## Protein content of urine from healthy human adults [1-335 of 671]

Urine was collected from healthy adults who served as controls in a study of newly diagnosed inflammatory bowel disease. Its proteins were measured by label-free mass spectrometry. Urinary protein comes partly from plasma proteins that pass the glomerular filter and partly from cells and secretions of the kidney and urinary tract.

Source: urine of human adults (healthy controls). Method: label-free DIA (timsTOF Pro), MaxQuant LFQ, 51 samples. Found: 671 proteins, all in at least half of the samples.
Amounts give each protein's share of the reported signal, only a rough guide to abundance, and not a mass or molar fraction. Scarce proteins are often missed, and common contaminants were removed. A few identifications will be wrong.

UMOD: 11%; AMBP: 5.5%; IGKC: 4.5%; PTGDS: 4.1%; SPP1: 3.6%; KNG1: 3.3%; APOD: 2.7%; PIGR: 2.3%; IGHG2: 2.2%; RNASE1: 2.2%; ITIH4: 1.7%; F2: 1.5%; RNASE2: 1.4%; PIK3IP1: 1.4%; KLK1: 1.2%; IGHG1: 1.2%; IGHA1: 1.2%; IGLL5: 1.1%; VASN: 1.1%; AMY2A: 1%; SERPINA5: 0.98%; COMP: 0.95%; HSPG2: 0.81%; CLU: 0.78%; MASP2: 0.74%; LMAN2: 0.72%.
EGF: 0.72%; PROCR: 0.7%; AZGP1: 0.69%; ACTB: 0.68%; ORM1: 0.68%; LGALS3BP: 0.68%; QPCT: 0.63%; TF: 0.52%; IGKV3-20: 0.5%; SERPING1: 0.48%; COL6A1: 0.43%; FGA: 0.42%; GSN: 0.42%; DNASE1: 0.4%; WFDC2: 0.38%; GAA: 0.37%; CUBN: 0.37%; PGLYRP1: 0.36%; CD14: 0.34%; IGFBP7: 0.34%; COL15A1: 0.34%; ANXA1: 0.33%; CTSD: 0.32%; HPX: 0.32%; SERPINA1: 0.31%; AHSG: 0.3%.
RBP4: 0.29%; ACP3: 0.28%; CD59: 0.28%; IGHA2: 0.28%; SERPINA3: 0.27%; AXL: 0.26%; APOH: 0.25%; SECTM1: 0.23%; CST6: 0.22%; HBB: 0.22%; CDH1: 0.22%; GAPDH: 0.21%; HAVCR2: 0.21%; AMY2B: 0.21%; ANPEP: 0.21%; ZG16B: 0.2%; LCN2: 0.2%; LRP2: 0.2%; EFEMP1: 0.19%; FCGR3A: 0.19%; ROBO4: 0.19%; ACP2: 0.18%; A1BG: 0.18%; ENO1: 0.18%; HSPB1: 0.17%; CADM4: 0.17%.
MMRN2: 0.17%; CD300A: 0.17%; CPE: 0.17%; DSP: 0.17%; S100A8: 0.17%; CRNN: 0.16%; ORM2: 0.16%; PRNP: 0.16%; PGA5: 0.16%; S100A9: 0.16%; NAGLU: 0.16%; VTN: 0.16%; SOD3: 0.16%; IGHM: 0.16%; C4A: 0.15%; PROZ: 0.15%; CDH2: 0.15%; ANXA2: 0.15%; CADM1: 0.15%; SDCBP: 0.14%; CEL: 0.14%; CP: 0.14%; GC: 0.14%; ATRN: 0.14%; CSF1: 0.14%; CD55: 0.14%.
VMO1: 0.13%; YWHAZ: 0.13%; NGFR: 0.13%; GSTP1: 0.13%; NUTF2: 0.13%; ICOSLG: 0.12%; ALDOB: 0.12%; CFI: 0.12%; FOLR1: 0.12%; HMCN1: 0.12%; TPP1: 0.12%; RHOC: 0.12%; CDH13: 0.12%; MEGF8: 0.12%; REG1A: 0.12%; CLEC3B: 0.12%; HSPA1B: 0.11%; LTF: 0.11%; FBN1: 0.11%; BHMT2: 0.11%; TPI1: 0.11%; AQP1: 0.11%; CST3: 0.11%; GNB2: 0.11%; NEGR1: 0.11%; ACTA1: 0.11%.
FABP5: 0.1%; GPRC5B: 0.1%; FN1: 0.1%; SERPINA6: 0.1%; CD44: 0.1%; CTBS: 0.1%; ASAH1: 0.1%; CPN2: 0.1%; PRSS8: 0.098%; GOLM1: 0.097%; OLFM4: 0.097%; CD300LG: 0.096%; CALM3: 0.095%; ARSA: 0.095%; NID1: 0.094%; C3: 0.093%; PPIA: 0.093%; PEBP1: 0.093%; DPEP1: 0.093%; QSOX1: 0.093%; GNS: 0.093%; AFM: 0.092%; PGK1: 0.091%; NAPSA: 0.091%; COL18A1: 0.09%; C4B: 0.088%.
LRG1: 0.088%; LDHB: 0.087%; OSCAR: 0.087%; MAN1A1: 0.087%; EEF1A1: 0.085%; SERPINA7: 0.085%; GLB1: 0.084%; GGT1: 0.084%; DSC2: 0.083%; TUBA1B: 0.083%; DPP4: 0.083%; ANGPTL2: 0.082%; YWHAE: 0.082%; CD248: 0.081%; HP: 0.081%; NHLRC3: 0.081%; APOE: 0.08%; SERPINC1: 0.08%; MME: 0.08%; PRCP: 0.079%; HYAL1: 0.078%; MUC1: 0.078%; LAIR1: 0.078%; AMY1A: 0.077%; GPRC5C: 0.076%; ENDOD1: 0.076%.
ANXA11: 0.076%; IGHG4: 0.074%; HSPA5: 0.074%; TFF2: 0.074%; OPCML: 0.073%; PLAU: 0.072%; CHGA: 0.071%; CFB: 0.07%; IGHV3-30-5: 0.07%; CNTFR: 0.07%; CTSA: 0.069%; BHMT: 0.068%; CUTA: 0.068%; ACAN: 0.068%; PKM: 0.067%; APOA1: 0.066%; HBA1: 0.065%; SUSD2: 0.065%; EZR: 0.064%; ESAM: 0.064%; HSP90AA1: 0.064%; ACTN4: 0.063%; FBLN1: 0.062%; CD84: 0.062%; CHMP5: 0.062%; CD27: 0.061%.
GP6: 0.061%; NECTIN2: 0.061%; IGHG3: 0.061%; CPQ: 0.061%; SIRPA: 0.06%; GPX3: 0.058%; CDA: 0.058%; MELTF: 0.058%; PGLS: 0.058%; LTA4H: 0.058%; JCHAIN: 0.057%; CD7: 0.057%; A2ML1: 0.057%; PGD: 0.056%; B4GAT1: 0.055%; EPS8L1: 0.055%; C7: 0.054%; MPO: 0.054%; HPGD: 0.054%; FAM3C: 0.054%; TUBB4B: 0.054%; GPI: 0.054%; SPARCL1: 0.054%; LPA: 0.053%; HADHA: 0.053%; CLEC14A: 0.053%.
PTPRJ: 0.053%; IGFBP2: 0.052%; GGH: 0.051%; CDH11: 0.051%; PHGDH: 0.051%; PPIB: 0.05%; PGLYRP2: 0.05%; ASS1: 0.05%; PCOLCE: 0.05%; LCAT: 0.049%; PGAM1: 0.049%; ACY1: 0.049%; VDAC1: 0.048%; IL10RB: 0.048%; ALDH1A1: 0.047%; BGN: 0.047%; MADCAM1: 0.047%; MGAM: 0.046%; S100A11: 0.045%; MXRA8: 0.045%; CDHR5: 0.045%; NPC2: 0.045%; CFL1: 0.045%; DDAH2: 0.045%; DAG1: 0.045%; APOA4: 0.044%.
PPL: 0.044%; GPC3: 0.043%; IL1RN: 0.043%; PRDX6: 0.043%; FBLN2: 0.043%; COL5A3: 0.043%; C1RL: 0.043%; KLK3: 0.043%; PDCD6IP: 0.043%; OLR1: 0.042%; H4C1: 0.042%; ACE: 0.042%; IGHV3-9: 0.042%; BCAM: 0.041%; CNTN1: 0.041%; CPVL: 0.041%; JUP: 0.041%; EFNB1: 0.04%; NTM: 0.04%; MUC5B: 0.04%; CNDP2: 0.039%; HSPA8: 0.039%; ALDH9A1: 0.039%; VCAM1: 0.038%; APP: 0.037%; BTD: 0.036%.
CTSL: 0.036%; FBLN5: 0.036%; PSAP: 0.035%; CD276: 0.035%; VCL: 0.035%; SORD: 0.035%; ARF1: 0.034%; ADGRL1: 0.034%; MDH1: 0.034%; PFN1: 0.034%; COL4A2: 0.034%; DPP7: 0.034%; GSTM3: 0.033%; FBP1: 0.033%; BROX: 0.033%; AHNAK: 0.033%; GLA: 0.033%; AGT: 0.032%; CTSH: 0.032%; LGALS7: 0.032%; CILP2: 0.031%; FCN2: 0.031%; THBS4: 0.031%; PRG2: 0.031%; CDHR2: 0.031%; MUC20: 0.031%.
ATP5F1B: 0.03%; PDCD1LG2: 0.03%; CALR: 0.03%; ERO1A: 0.03%; CTSC: 0.03%; CBR1: 0.03%; UBA1: 0.03%; PKP1: 0.03%; NCAM1: 0.03%; MYH9: 0.029%; EIF6: 0.029%; RNPEP: 0.029%; NAGA: 0.029%; ATP5F1A: 0.029%; MCAM: 0.029%; ALDOA: 0.029%; LUM: 0.029%; CTSB: 0.029%; IGHV5-51: 0.028%; CSPG4: 0.028%; HEXB: 0.028%; DDR1: 0.028%; TNFRSF14: 0.028%.

Uromodulin, the main protein secreted by the thick ascending limb of the kidney, leads the list. Below it are filtered plasma proteins such as protein AMBP, immunoglobulins, kininogen and prothrombin, along with kidney- and tract-derived proteins such as prostaglandin D synthase, osteopontin, polymeric immunoglobulin receptor and kallikrein-1.